**Vitis vinifera VIT_07s0005g02540 – Protoporphyrinogen oxidase [D7U2T4]**

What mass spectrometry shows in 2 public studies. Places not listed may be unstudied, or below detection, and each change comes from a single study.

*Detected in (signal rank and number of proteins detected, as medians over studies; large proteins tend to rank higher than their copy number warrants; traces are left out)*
- leaf: no. 620 of 2900 (1 study)
- leaf (Vitis vinifera with Grapevine red blotch virus): no. 640 of 3000 (1 study)
- young leaf (Vitis vinifera with Grapevine red blotch virus): no. 610 of 2400 (1 study)
- young leaf: no. 680 of 2400 (1 study)
- leaf petiole (Vitis vinifera with Grapevine red blotch virus): no. 2800 of 4000 (1 study)

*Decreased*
- berry mesocarp of Niagara Rosada grapevine; veraison vs pre-veraison: quantified only in Pre-veraison (n=3)
- berry mesocarp of Niagara Rosada grapevine; post-veraison vs pre-veraison: quantified only in Pre-veraison (n=3)